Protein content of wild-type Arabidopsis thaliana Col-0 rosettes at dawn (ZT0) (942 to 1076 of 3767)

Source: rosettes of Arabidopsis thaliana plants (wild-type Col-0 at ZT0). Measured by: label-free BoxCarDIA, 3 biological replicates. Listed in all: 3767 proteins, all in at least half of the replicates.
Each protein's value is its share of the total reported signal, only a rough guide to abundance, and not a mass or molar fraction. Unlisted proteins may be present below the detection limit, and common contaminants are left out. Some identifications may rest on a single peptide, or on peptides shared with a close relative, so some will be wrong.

rank	id	name	share (%)
942	At2g23930	Probable small nuclear ribonucleoprotein G	0.012
943	At1g13930	Nodulin-related protein 2	0.012
944	AT2G46100	Nuclear transport factor 2 (NTF2) family protein	0.012
945	PGD2	6-phosphogluconate dehydrogenase, decarboxylating 2	0.012
946	PSA3	Photosystem I assembly factor PSA3, chloroplastic	0.012
947	BSD2	Protein BUNDLE SHEATH DEFECTIVE 2, chloroplastic	0.012
948	CHL	Chloroplastic lipocalin	0.012
949	AT5G62690.1	tubulin beta chain 2	0.012
950	AT2G21385	Uncharacterized protein	0.012
951	GGP1	Gamma-glutamyl peptidase 1	0.012
952	VSR3	Vacuolar-sorting receptor 3	0.012
953	NSF	Vesicle-fusing ATPase	0.012
954	CML13	Probable calcium-binding protein CML13	0.012
955	At1g43560	Thioredoxin Y2, chloroplastic	0.012
956	LIP2	Receptor-like kinase LIP2	0.012
957	AT2G32500	Stress responsive alpha-beta barrel domain protein	0.012
958	GDH2	Glutamate dehydrogenase 2	0.012
959	PPD1	PsbP domain-containing protein 1, chloroplastic	0.012
960	AT5G38520	alpha/beta-Hydrolases superfamily protein	0.012
961	AT3G61820.1	Eukaryotic aspartyl protease family protein	0.012
962	At3g59780	Rhodanese/Cell cycle control phosphatase superfamily protein	0.012
963	AT1G04340	HR-like lesion-inducing protein-like protein	0.012
964	RPS13B	Small ribosomal subunit protein uS15y	0.012
965	TUBB9	Tubulin beta-9 chain	0.012
966	CHLH	Magnesium-chelatase subunit ChlH, chloroplastic	0.012
967	GPX2	Probable glutathione peroxidase 2	0.012
968	NAD-ME2	NAD-dependent malic enzyme 2, mitochondrial	0.012
969	PGD3	6-phosphogluconate dehydrogenase, decarboxylating 3, chloroplastic	0.012
970	P5CSB	Delta-1-pyrroline-5-carboxylate synthase B	0.012
971	PBC1	Proteasome subunit beta type-3-A	0.012
972	ndhA	NAD(P)H-quinone oxidoreductase subunit 1, chloroplastic	0.012
973	AT1G45201.1	triacylglycerol lipase-like 1	0.012
974	AT3G04830	Protein prenylyltransferase superfamily protein	0.012
975	RPL28	Large ribosomal subunit protein bL28c	0.012
976	PPT1	Phosphoenolpyruvate/phosphate translocator 1, chloroplastic	0.012
977	CLPR4	ATP-dependent Clp protease proteolytic subunit-related protein 4, chloroplastic	0.012
978	CCT8	T-complex protein 1 subunit theta	0.012
979	At1g04430	Probable methyltransferase PMT8	0.012
980	RPS28C	Small ribosomal subunit protein eS28x	0.012
981	HP30-2	Chloroplastic import inner membrane translocase subunit HP30-2	0.012
982	AT1G14270	CAAX amino terminal protease family protein	0.012
983	UXS5	UDP-glucuronic acid decarboxylase 5	0.012
984	RPP3B	Large ribosomal subunit protein P3y	0.012
985	PNSB2	Photosynthetic NDH subunit of subcomplex B 2, chloroplastic	0.011
986	MES2	Methylesterase 2	0.011
987	TOC33	Translocase of chloroplast 33, chloroplastic	0.011
988	GAD2	Glutamate decarboxylase 2	0.011
989	IPP2	Isopentenyl-diphosphate Delta-isomerase II, chloroplastic	0.011
990	AT4G09040	RNA-binding (RRM/RBD/RNP motifs) family protein	0.011
991	At3g52990	Pyruvate kinase family protein	0.011
992	UGD4	UDP-glucose 6-dehydrogenase 4	0.011
993	AT3G23600	alpha/beta-Hydrolases superfamily protein	0.011
994	IPMS1	2-isopropylmalate synthase 1, chloroplastic	0.011
995	AT2G45990	ribosomal RNA small subunit methyltransferase G	0.011
996	CAP1	Cyclase-associated protein 1	0.011
997	ORRM6	Organelle RRM domain-containing protein 6, chloroplastic	0.011
998	EMB1144	Chorismate synthase, chloroplastic	0.011
999	At1g09620	Leucine--tRNA ligase, cytoplasmic	0.011
1000	FKBP18	Peptidyl-prolyl cis-trans isomerase FKBP18, chloroplastic	0.011
1001	At4g18030	Probable methyltransferase PMT14	0.011
1002	PAA1	Proteasome subunit alpha type-6-A	0.011
1003	ndhN	NAD(P)H-quinone oxidoreductase subunit N, chloroplastic	0.011
1004	At3g57050	Cystathionine beta-lyase, chloroplastic	0.011
1005	FKBP17-2	Peptidyl-prolyl cis-trans isomerase FKBP17-2, chloroplastic	0.011
1006	SCY1	Preprotein translocase subunit SCY1, chloroplastic	0.011
1007	CPN60B2	Chaperonin 60 subunit beta 2, chloroplastic	0.011
1008	PHS1	Alpha-glucan phosphorylase 1	0.011
1009	At3g52300	ATP synthase subunit d, mitochondrial	0.011
1010	AT3G44620	protein-tyrosine phosphatase	0.011
1011	PAF1	Proteasome subunit alpha type-1-A	0.011
1012	RPN2	Dolichyl-diphosphooligosaccharide--protein glycosyltransferase subunit 2	0.011
1013	PFK7	ATP-dependent 6-phosphofructokinase 7	0.011
1014	At2g20760	Clathrin light chain 1	0.011
1015	EMB1467	NADH dehydrogenase [ubiquinone] iron-sulfur protein 1, mitochondrial	0.011
1016	SDH	Sorbitol dehydrogenase	0.011
1017	XTH4	Xyloglucan endotransglucosylase/hydrolase protein 4	0.011
1018	IMDH3	3-isopropylmalate dehydrogenase 3, chloroplastic	0.011
1019	FKBP15-1	Peptidyl-prolyl cis-trans isomerase FKBP15-1	0.011
1020	RPP1C	Large ribosomal subunit protein P1y	0.011
1021	NIA2	Nitrate reductase [NADH] 2	0.011
1022	GEP	Probable glutamyl endopeptidase, chloroplastic	0.011
1023	ND1	NADH-ubiquinone oxidoreductase chain 1	0.011
1024	ATJ3	Chaperone protein dnaJ 3	0.011
1025	ASPG1	Protein ASPARTIC PROTEASE IN GUARD CELL 1	0.011
1026	GET3B	ATPase GET3B	0.011
1027	CPN10-1	10 kDa chaperonin 1, chloroplastic	0.011
1028	OVA6	Proline--tRNA ligase, chloroplastic/mitochondrial	0.011
1029	SSL4	Protein STRICTOSIDINE SYNTHASE-LIKE 4	0.011
1030	HEXO3	Beta-hexosaminidase 3	0.011
1031	RABB1C	Ras-related protein RABB1c	0.011
1032	KAS2	3-oxoacyl-[acyl-carrier-protein] synthase II, chloroplastic	0.011
1033	CYP97A3	Protein LUTEIN DEFICIENT 5, chloroplastic	0.011
1034	IF3-2	Translation initiation factor IF3-2, chloroplastic	0.011
1035	At1g60710	Probable aldo-keto reductase 4	0.011
1036	At3g16530	Lectin-like protein At3g16530	0.011
1037	At5g11560	catalytics	0.011
1038	MTHFR2	Methylenetetrahydrofolate reductase (NADH) 2	0.011
1039	RPL37A/RPL37B/RPL37C	Large ribosomal subunit protein eL37z	0.011
1040	At1g44920	transmembrane protein	0.011
1041	HSP70-4	Heat shock 70 kDa protein 4	0.011
1042	RPS3C	Small ribosomal subunit protein uS3x	0.011
1043	AT5G20140	SOUL heme-binding family protein	0.011
1044	OHP1	Light-harvesting complex-like protein OHP1, chloroplastic	0.011
1045	HCF101	Fe-S cluster assembly factor HCF101, chloroplastic	0.011
1046	TMKL1	Putative kinase-like protein TMKL1	0.011
1047	LRX3	Leucine-rich repeat extensin-like protein 3	0.011
1048	APXS	L-ascorbate peroxidase S, chloroplastic/mitochondrial	0.01
1049	ATP1	Probable pterin-4-alpha-carbinolamine dehydratase, chloroplastic	0.01
1050	PGIP2	Polygalacturonase inhibitor 2	0.01
1051	PAB2	Polyadenylate-binding protein 2	0.01
1052	At1g23130	Polyketide cyclase/dehydrase and lipid transport superfamily protein	0.01
1053	FLA1	Fasciclin-like arabinogalactan protein 1	0.01
1054	At4g30010	ATP-dependent RNA helicase	0.01
1055	At1g62640	Beta-ketoacyl-[acyl-carrier-protein] synthase III, chloroplastic	0.01
1056	AT1G21440	Phosphoenolpyruvate carboxylase family protein	0.01
1057	FKBP16-4	Peptidyl-prolyl cis-trans isomerase FKBP16-4, chloroplastic	0.01
1058	GDPDL3	Glycerophosphodiester phosphodiesterase GDPDL3	0.01
1059	DBP	Remorin	0.01
1060	AT1G33600	Leucine-rich repeat (LRR) family protein	0.01
1061	At3g17020	Adenine nucleotide alpha hydrolases-like superfamily protein	0.01
1062	At1g04420	NAD(P)-linked oxidoreductase superfamily protein	0.01
1063	PUB26/PUB25	U-box domain-containing protein 26	0.01
1064	RPS17C	Small ribosomal subunit protein eS17x	0.01
1065	BCAT4	Methionine aminotransferase BCAT4	0.01
1066	AT1G56050.1	GTP-binding protein-like protein	0.01
1067	DRP1A	Phragmoplastin DRP1A	0.01
1068	TIF3E1	Eukaryotic translation initiation factor 3 subunit E	0.01
1069	PAP1	Probable plastid-lipid-associated protein 1, chloroplastic	0.01
1070	PSB27-1	Photosystem II repair protein PSB27-H1, chloroplastic	0.01
1071	RPN1A	26S proteasome non-ATPase regulatory subunit 2 homolog A	0.01
1072	SUR1	S-alkyl-thiohydroximate lyase SUR1	0.01
1073	AT3G61870	plant/protein	0.01
1074	ENODL15	Early nodulin-like protein 15	0.01
1075	PPC1	Phosphoenolpyruvate carboxylase 1	0.01
1076	AIR3	Subtilisin-like protease SBT5.3	0.01